**Danio rerio coasy – Bifunctional coenzyme A synthase [Q66HW0]**

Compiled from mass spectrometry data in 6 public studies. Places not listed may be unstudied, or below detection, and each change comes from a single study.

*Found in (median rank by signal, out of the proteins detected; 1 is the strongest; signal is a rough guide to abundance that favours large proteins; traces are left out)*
• ventricle  #630 of 5000 (1 study)
• atrium  #870 of 5300 (1 study)
• sperm  #1400 of 4700 (1 study)
• eye  #1700 of 2700 (1 study)
• liver  #2400 of 5200 (1 study)
• larval trunk  #3000 of 5700 (1 study)
• PAC2 cells  #4400 of 6400 (1 study)

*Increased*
• day 14 (stationary phase) vs day 8 (exponential phase) — zebrafish PAC2 embryonic cell line cultured cells — 1.6-fold (n=4)
• day 28 (late stationary phase) vs day 4 (early exponential phase) — zebrafish PAC2 embryonic cell line cultured cells — 2-fold (n=3)
• day 18 (early stationary phase) vs day 7 (mid-exponential phase) — zebrafish PAC2 embryonic cell line cultured cells — 1.7-fold (n=3)